Title: Mus musculus Yars Tyrosine--tRNA ligase

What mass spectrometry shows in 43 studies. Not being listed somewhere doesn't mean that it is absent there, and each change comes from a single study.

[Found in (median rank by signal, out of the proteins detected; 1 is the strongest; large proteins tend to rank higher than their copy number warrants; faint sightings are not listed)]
NSC-34 cells; rank 34 of 6300 (1 study)
MH22a cells; rank 210 of 6300 (1 study)
lung fibroblasts; rank 220 of 7100 (1 study)
lens fiber cells; rank 130 of 2300 (1 study)
N9 microglia; rank 240 of 6300 (1 study)
thalamus; rank 300 of 8800 (1 study)
pancreas; rank 140 of 1800 (2 studies, 98 to 190)
Th2 cells; rank 280 of 7100 (1 study)
reticulocytes; rank 160 of 2000 (1 study)
ML-1 cells; rank 310 of 7000 (1 study)
cortical astrocytes; rank 330 of 6500 (1 study)
muscle; rank 240 of 3500 (1 study)
midbrain; rank 340 of 5100 (1 study)
blood progenitor cells; rank 550 of 8300 (1 study)
IMG microglial cells; rank 540 of 7700 (2 studies, 480 to 590)
pluripotent stem cells; rank 520 of 7000 (1 study)
head; rank 560 of 5800 (1 study)
neocortex; rank 540 of 5100 (1 study)
somites; rank 710 of 7500 (1 study)
B cells; rank 710 of 7500 (1 study)
embryo; rank 640 of 5700 (1 study)
anterior presomitic mesoderm; rank 740 of 7500 (1 study)
posterior presomitic mesoderm; rank 790 of 7400 (1 study)
quadriceps muscle; rank 520 of 3100 (1 study)
olfactory bulb; rank 500 of 2800 (1 study)
circle of Willis; rank 660 of 4000 (1 study)
KPK cells; rank 650 of 3700 (1 study)
pancreatic cancer cells; rank 1200 of 7100 (1 study)
stomach; rank 1300 of 7700 (1 study)
neural progenitor cells; rank 1200 of 6300 (1 study)
kidney medullary cells; rank 980 of 4200 (1 study)
pancreatic epithelial cells; rank 1200 of 5400 (1 study)
KP-1 cells; rank 1100 of 3600 (1 study)
intestine; rank 1600 of 8000 (1 study)
AML12 cells; rank 1200 of 4100 (1 study)
aorta; rank 1100 of 1900 (1 study)
kidney (Mus musculus with Mouse kidney parvovirus); rank 1300 of 2100 (1 study)
Hepa 1-6 cells; rank 2800 of 4500 (1 study)

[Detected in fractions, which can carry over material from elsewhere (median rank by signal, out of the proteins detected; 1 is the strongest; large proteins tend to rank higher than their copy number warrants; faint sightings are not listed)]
blood plasma, extracellular vesicles; rank 50 of 1500 (1 study)
gastrocnemius muscle, soluble fraction; rank 240 of 4300 (1 study)
cerebral cortex, synaptoneurosomes; rank 650 of 8600 (1 study)
pancreas, soluble fraction; rank 480 of 4000 (1 study)
striatum, synaptosomes; rank 1300 of 7800 (1 study)
embryonic stem cells, nucleus; rank 1600 of 6700 (1 study)

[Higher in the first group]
TLR9 ligand added vs none, in wild-type B cells stimulated with anti-IgM and anti-CD40, in splenic CD23+ B cells from mice, purified and stimulated in vitro: 1.9× (n=4)
TLR9 ligand added vs none, in Rock1 knockout B cells stimulated with anti-IgM and anti-CD40, in splenic CD23+ B cells from mice, purified and stimulated in vitro: 1.9× (n=4)
midostaurin (100 nM, 24 h) vs untreated, in subcellular fractions of mouse Ba/F3 cells expressing FLT3-ITD in the juxtamembrane domain: 1.7× (n=3)
Slc33a1 knockout with empty vector vs Slc33a1 cDNA add-back, in Slc33a1 knockout KPK mouse lung cancer cells: 1.5× (n=3)
Ndufs4 knockout vs non-targeting control, in allograft tumors of mouse melanoma cells grown in C57BL/6 mice: 1.4× (n=4)

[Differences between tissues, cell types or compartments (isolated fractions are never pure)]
kidney vs brain, in Mus musculus: 1.7× lower (n=2)

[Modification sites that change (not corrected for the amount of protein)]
S34 phosphorylation (A2A7S7): high KCl (56 mM, 5 min) vs low KCl (5.6 mM, 5 min), in cultured hippocampal neurons from mouse embryos (DIV21): 1.6× higher (n=4)